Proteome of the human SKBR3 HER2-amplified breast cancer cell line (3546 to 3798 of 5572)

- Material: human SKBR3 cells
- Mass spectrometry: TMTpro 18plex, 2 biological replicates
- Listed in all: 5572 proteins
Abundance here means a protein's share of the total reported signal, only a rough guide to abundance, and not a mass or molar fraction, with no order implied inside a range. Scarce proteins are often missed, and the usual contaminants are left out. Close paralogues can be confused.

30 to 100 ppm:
Symbol	Protein id	Protein name
ACSS3	Q9H6R3	Acyl-CoA synthetase short-chain family member 3, mitochondrial
ADNP2	Q6IQ32	Activity-dependent neuroprotector homeobox protein 2
AGPS	O00116	Alkyldihydroxyacetonephosphate synthase, peroxisomal
AGRN	O00468	Agrin
AKR7A2	O43488	Aflatoxin B1 aldehyde reductase member 2
ALKBH6	Q3KRA9	Probable RNA/DNA demethylase ALKBH6
ANAPC2	Q9UJX6	Anaphase-promoting complex subunit 2
ANP32E	Q9BTT0	Acidic leucine-rich nuclear phosphoprotein 32 family member E
AP5Z1	O43299	AP-5 complex subunit zeta-1
ARHGAP12	Q8IWW6	Rho GTPase-activating protein 12
ARHGEF18	Q6ZSZ5	Rho guanine nucleotide exchange factor 18
ARID1B	Q8NFD5	AT-rich interactive domain-containing protein 1B
ARID2	Q68CP9	AT-rich interactive domain-containing protein 2
ARIH1	Q9Y4X5	E3 ubiquitin-protein ligase ARIH1
ARL6IP5	O75915	PRA1 family protein 3
ATAD3B	Q5T9A4	ATPase family AAA domain-containing protein 3B
ATG16L1	Q676U5	Autophagy-related protein 16-1
ATOX1	O00244	Copper transport protein ATOX1
ATP6V1B2	P21281	V-type proton ATPase subunit B, brain isoform
BDH2	Q9BUT1	Dehydrogenase/reductase SDR family member 6
BRD3	Q15059	Bromodomain-containing protein 3
BRD9	Q9H8M2	Bromodomain-containing protein 9
C11orf98	E9PRG8	Uncharacterized protein C11orf98
C2CD2L	O14523	Phospholipid transfer protein C2CD2L
CA12	O43570	Carbonic anhydrase 12
CASC3	O15234	Protein CASC3
CBL	P22681	E3 ubiquitin-protein ligase CBL
CBR4	Q8N4T8	3-oxoacyl-[acyl-carrier-protein] reductase
CBX5	P45973	Chromobox protein homolog 5
CDC25C	P30307	M-phase inducer phosphatase 3
CDC42BPA	Q5VT25	Serine/threonine-protein kinase MRCK alpha
CENPC	Q03188	Centromere protein C
CEP131	Q9UPN4	Centrosomal protein of 131 kDa
CERS2	Q96G23	Ceramide synthase 2
CETN2	P41208	Centrin-2
CHD7	Q9P2D1	Chromodomain-helicase-DNA-binding protein 7
CHEK1	O14757	Serine/threonine-protein kinase Chk1
CLPTM1	O96005	Putative lipid scramblase CLPTM1
CLTB	P09497	Clathrin light chain B
CNNM4	Q6P4Q7	Metal transporter CNNM4
CNOT6	Q9ULM6	CCR4-NOT transcription complex subunit 6
COBLL1	Q53SF7	Cordon-bleu protein-like 1
COMMD2	Q86X83	COMM domain-containing protein 2
COPS7B	Q9H9Q2	COP9 signalosome complex subunit 7b
COPZ1	P61923	Coatomer subunit zeta-1
COTL1	Q14019	Coactosin-like protein
COX7C	P15954	Cytochrome c oxidase subunit 7C, mitochondrial
CSTF1	Q05048	Cleavage stimulation factor subunit 1
CTBP1	Q13363	C-terminal-binding protein 1
CWC27	Q6UX04	Spliceosome-associated protein CWC27 homolog
CYB5R4	Q7L1T6	Cytochrome b5 reductase 4
CYBC1	Q9BQA9	Cytochrome b-245 chaperone 1
CZIB	Q9NWV4	CXXC motif containing zinc binding protein
DAXX	Q9UER7	Death domain-associated protein 6
DCAF7	P61962	DDB1- and CUL4-associated factor 7
DCTD	P32321	Deoxycytidylate deaminase
DDB2	Q92466	DNA damage-binding protein 2
DDX19B	Q9UMR2	ATP-dependent RNA helicase DDX19B
DENR	O43583	Density-regulated protein
DNA2	P51530	DNA replication ATP-dependent helicase/nuclease DNA2
DNAJB6	O75190	DnaJ homolog subfamily B member 6
DYNLL1	P63167	Dynein light chain 1, cytoplasmic
DYRK1A	Q13627	Dual specificity tyrosine-phosphorylation-regulated kinase 1A
EAF1	Q96JC9	ELL-associated factor 1
EIF2AK1	Q9BQI3	Eukaryotic translation initiation factor 2-alpha kinase 1
ELP6	Q0PNE2	Elongator complex protein 6
EPCAM	P16422	Epithelial cell adhesion molecule
EPM2AIP1	Q7L775	EPM2A-interacting protein 1
ERG28	Q9UKR5	Ergosterol biosynthetic protein 28 homolog
ERGIC2	Q96RQ1	Endoplasmic reticulum-Golgi intermediate compartment protein 2
ERI1	Q8IV48	3'-5' exoribonuclease 1
ESRRA	P11474	Steroid hormone receptor ERR1
EXOC6	Q8TAG9	Exocyst complex component 6
FAF2	Q96CS3	FAS-associated factor 2
FAM136A	Q96C01	Protein FAM136A
FAM89B	Q8N5H3	Leucine repeat adapter protein 25
FBXO30	Q8TB52	F-box only protein 30
FBXO38	Q6PIJ6	F-box only protein 38
FOXK2	Q01167	Forkhead box protein K2
FPGS	Q05932	Folylpolyglutamate synthase, mitochondrial
GCC2	Q8IWJ2	GRIP and coiled-coil domain-containing protein 2
GCFC2	P16383	Intron Large complex component GCFC2
GGA3	Q9NZ52	ADP-ribosylation factor-binding protein GGA3
GGT7	Q9UJ14	Glutathione hydrolase 7
GIGYF2	Q6Y7W6	GRB10-interacting GYF protein 2
GOLGA5	Q8TBA6	Golgin subfamily A member 5
GPAA1	O43292	GPI-anchor transamidase component GPAA1
GPATCH8	Q9UKJ3	G patch domain-containing protein 8
GPRC5A	Q8NFJ5	Retinoic acid-induced protein 3
GTF3C5	Q9Y5Q8	General transcription factor 3C polypeptide 5
H2AC20	Q16777	Histone H2A type 2-C
H2BC1	Q96A08	Histone H2B type 1-A
HINT2	Q9BX68	Adenosine 5'-monophosphoramidase HINT2
HNMT	P50135	Histamine N-methyltransferase
HTATIP2	Q9BUP3	Protein HTATIP2
HTRA2	O43464	Serine protease HTRA2, mitochondrial
HUS1	O60921	Checkpoint protein HUS1
ICE2	Q659A1	Little elongation complex subunit 2
IRAK1	P51617	Interleukin-1 receptor-associated kinase 1
IRF2BP1	Q8IU81	Interferon regulatory factor 2-binding protein 1
ITGB2	P05107	Integrin beta-2
JAGN1	Q8N5M9	Protein jagunal homolog 1
JPT1	Q9UK76	Jupiter microtubule associated homolog 1
KLHL22	Q53GT1	Kelch-like protein 22
KLRG2	A4D1S0	Killer cell lectin-like receptor subfamily G member 2
LAMA5	O15230	Laminin subunit alpha-5
LAMTOR5	O43504	Ragulator complex protein LAMTOR5
LDAF1	Q96B96	Lipid droplet assembly factor 1
LEO1	Q8WVC0	RNA polymerase-associated protein LEO1
LIMCH1	Q9UPQ0	LIM and calponin homology domains-containing protein 1
LMF2	Q9BU23	Lipase maturation factor 2
LRP1	Q07954	Prolow-density lipoprotein receptor-related protein 1
LRSAM1	Q6UWE0	E3 ubiquitin-protein ligase LRSAM1
LUZP1	Q86V48	Leucine zipper protein 1
LYPLA1	O75608	Acyl-protein thioesterase 1
LYPLAL1	Q5VWZ2	Lysophospholipase-like protein 1
MACC1	Q6ZN28	Metastasis-associated in colon cancer protein 1
MAD2L1	Q13257	Mitotic spindle assembly checkpoint protein MAD2A
MADD	Q8WXG6	MAP kinase-activating death domain protein
MED28	Q9H204	Mediator of RNA polymerase II transcription subunit 28
MEN1	O00255	Menin
MEX3D	Q86XN8	RNA-binding protein MEX3D
MICAL1	Q8TDZ2	[F-actin]-monooxygenase MICAL1
MIX23	Q4VC31	Protein MIX23
MMAA	Q8IVH4	Methylmalonic aciduria type A protein, mitochondrial
MPHOSPH6	Q99547	M-phase phosphoprotein 6
MRI1	Q9BV20	Methylthioribose-1-phosphate isomerase
MRPL14	Q6P1L8	Large ribosomal subunit protein uL14m
MRPL16	Q9NX20	Large ribosomal subunit protein uL16m
MRPS24	Q96EL2	Small ribosomal subunit protein uS3m
MRTFB	Q9ULH7	Myocardin-related transcription factor B
MSL3	Q8N5Y2	MSL complex subunit 3
MT-ND1	P03886	NADH-ubiquinone oxidoreductase chain 1
MTFR1L	Q9H019	Mitochondrial fission regulator 1-like
MTG2	Q9H4K7	Mitochondrial ribosome-associated GTPase 2
MTMR3	Q13615	Phosphatidylinositol-3,5-bisphosphate 3-phosphatase MTMR3
NADSYN1	Q6IA69	Glutamine-dependent NAD(+) synthetase
NDUFC2	O95298	NADH dehydrogenase [ubiquinone] 1 subunit C2
NEBL	O76041	Nebulette
NECTIN1	Q15223	Nectin-1
NGDN	Q8NEJ9	Neuroguidin
NIPSNAP3A	Q9UFN0	Protein NipSnap homolog 3A
NKTR	P30414	NK-tumor recognition protein
NOP53	Q9NZM5	Ribosome biogenesis protein NOP53
NSUN4	Q96CB9	5-cytosine rRNA methyltransferase NSUN4
NT5DC2	Q9H857	5'-nucleotidase domain-containing protein 2
NUBP2	Q9Y5Y2	Cytosolic Fe-S cluster assembly factor NUBP2
OSBPL3	Q9H4L5	Oxysterol-binding protein-related protein 3
PALM2AKAP2	Q9Y2D5	PALM2-AKAP2 fusion protein
PARG	Q86W56	Poly(ADP-ribose) glycohydrolase
PAXBP1	Q9Y5B6	PAX3- and PAX7-binding protein 1
PCF11	O94913	Pre-mRNA cleavage complex 2 protein Pcf11
PDE4D	Q08499	3',5'-cyclic-AMP phosphodiesterase 4D
PDPK1	O15530	3-phosphoinositide-dependent protein kinase 1
PEX5	P50542	Peroxisomal targeting signal 1 receptor
PFKFB3	Q16875	6-phosphofructo-2-kinase/fructose-2,6-bisphosphatase 3
PIGG	Q5H8A4	GPI ethanolamine phosphate transferase 2, catalytic subunit
PIKFYVE	Q9Y2I7	1-phosphatidylinositol 3-phosphate 5-kinase
PKP2	Q99959	Plakophilin-2
PLEKHF2	Q9H8W4	Pleckstrin homology domain-containing family F member 2
POFUT1	Q9H488	GDP-fucose protein O-fucosyltransferase 1
POGLUT3	Q7Z4H8	Protein O-glucosyltransferase 3
POLR2L	P62875	DNA-directed RNA polymerases I, II, and III subunit RPABC5
POLR3F	Q9H1D9	DNA-directed RNA polymerase III subunit RPC6
POP4	O95707	Ribonuclease P protein subunit p29
PPIG	Q13427	Peptidyl-prolyl cis-trans isomerase G
PPIL2	Q13356	RING-type E3 ubiquitin-protein ligase PPIL2
PPIL3	Q9H2H8	Peptidyl-prolyl cis-trans isomerase-like 3
PPOX	P50336	Protoporphyrinogen oxidase
PPP1CC	P36873	Serine/threonine-protein phosphatase PP1-gamma catalytic subunit
PPP1R21	Q6ZMI0	Protein phosphatase 1 regulatory subunit 21
PRC1	O43663	Protein regulator of cytokinesis 1
PRIM2	P49643	DNA primase large subunit
PRKAA1	Q13131	5'-AMP-activated protein kinase catalytic subunit alpha-1
PRRC2B	Q5JSZ5	Protein PRRC2B
PTBP2	Q9UKA9	Polypyrimidine tract-binding protein 2
PTGFRN	Q9P2B2	Prostaglandin F2 receptor negative regulator
PTPN21	Q16825	Tyrosine-protein phosphatase non-receptor type 21
QSER1	Q2KHR3	Glutamine and serine-rich protein 1
RAB22A	Q9UL26	Ras-related protein Rab-22A
RAB27B	O00194	Ras-related protein Rab-27B
RAB5B	P61020	Ras-related protein Rab-5B
RAD51C	O43502	DNA repair protein RAD51 homolog 3
RAF1	P04049	RAF proto-oncogene serine/threonine-protein kinase
RALBP1	Q15311	RalA-binding protein 1
RBM12B	Q8IXT5	RNA-binding protein 12B
RBM23	Q86U06	Probable RNA-binding protein 23
RGL2	O15211	Ral guanine nucleotide dissociation stimulator-like 2
RHOA	P61586	Transforming protein RhoA
RHOC	P08134	Rho-related GTP-binding protein RhoC
RIOK2	Q9BVS4	Serine/threonine-protein kinase RIO2
RIPK1	Q13546	Receptor-interacting serine/threonine-protein kinase 1
RMND5A	Q9H871	E3 ubiquitin-protein transferase RMND5A
RPRD2	Q5VT52	Regulation of nuclear pre-mRNA domain-containing protein 2
RPS28	P62857	Small ribosomal subunit protein eS28
RPS29	P62273	Small ribosomal subunit protein uS14
RPUSD4	Q96CM3	Pseudouridylate synthase RPUSD4, mitochondrial
RTN2	O75298	Reticulon-2
SAMD9	Q5K651	Sterile alpha motif domain-containing protein 9
SCML2	Q9UQR0	Sex comb on midleg-like protein 2
SCPEP1	Q9HB40	Retinoid-inducible serine carboxypeptidase
SEC61B	P60468	Protein transport protein Sec61 subunit beta
SEMA3C	Q99985	Semaphorin-3C
SEPHS2	Q99611	Selenide, water dikinase 2
SETX	Q7Z333	Probable helicase senataxin
SH3BGRL	O75368	Adapter SH3BGRL
SH3BP1	Q9Y3L3	SH3 domain-binding protein 1
SHC1	P29353	SHC-transforming protein 1
SLC25A17	O43808	Peroxisomal membrane protein PMP34
SMAD2	Q15796	Mothers against decapentaplegic homolog 2
SMIM12	Q96EX1	Small integral membrane protein 12
SPDL1	Q96EA4	Protein Spindly
SPG21	Q9NZD8	Maspardin
SPTY2D1	Q68D10	Protein SPT2 homolog
SRSF7	Q16629	Serine/arginine-rich splicing factor 7
SSH2	Q76I76	Protein phosphatase Slingshot homolog 2
STAM2	O75886	Signal transducing adapter molecule 2
STK24	Q9Y6E0	Serine/threonine-protein kinase 24
SUMO1	P63165	Small ubiquitin-related modifier 1
SUN2	Q9UH99	SUN domain-containing protein 2
SYVN1	Q86TM6	E3 ubiquitin-protein ligase synoviolin
TAF5L	O75529	TAF5-like RNA polymerase II p300/CBP-associated factor-associated factor 65 kDa subunit 5L
TBCK	Q8TEA7	TBC domain-containing protein kinase-like protein
TBK1	Q9UHD2	Serine/threonine-protein kinase TBK1
TCF20	Q9UGU0	Transcription factor 20
TDP2	O95551	Tyrosyl-DNA phosphodiesterase 2
TEP1	Q99973	Telomerase protein component 1
TFG	Q92734	Protein TFG
THRAP3	Q9Y2W1	Thyroid hormone receptor-associated protein 3
TLN2	Q9Y4G6	Talin-2
TMEM167B	Q9NRX6	Protein kish-B
TMEM63A	O94886	Mechanosensitive cation channel TMEM63A
TMEM97	Q5BJF2	Sigma intracellular receptor 2
TPCN1	Q9ULQ1	Two pore channel protein 1
TRIM65	Q6PJ69	E3 ubiquitin-protein ligase TRIM65
TRIR	Q9BQ61	Telomerase RNA component interacting RNase
TRMT112	Q9UI30	Multifunctional methyltransferase subunit TRM112-like protein
TRMT2A	Q8IZ69	tRNA (uracil-5-)-methyltransferase homolog A
TRMU	O75648	Mitochondrial tRNA-specific 2-thiouridylase 1
TRPC4AP	Q8TEL6	Short transient receptor potential channel 4-associated protein
TXN2	Q99757	Thioredoxin, mitochondrial
UBIAD1	Q9Y5Z9	UbiA prenyltransferase domain-containing protein 1
UCK2	Q9BZX2	Uridine-cytidine kinase 2
WASHC3	Q9Y3C0	WASH complex subunit 3
WBP11	Q9Y2W2	WW domain-binding protein 11
WDFY1	Q8IWB7	WD repeat and FYVE domain-containing protein 1
WWP1	Q9H0M0	NEDD4-like E3 ubiquitin-protein ligase WWP1
XPR1	Q9UBH6	Solute carrier family 53 member 1
XRCC4	Q13426	DNA repair protein XRCC4
YY1	P25490	Transcriptional repressor protein YY1
ZBTB21	Q9ULJ3	Zinc finger and BTB domain-containing protein 21
ZFP91	Q96JP5	E3 ubiquitin-protein ligase ZFP91
ZNF320	A2RRD8	Zinc finger protein 320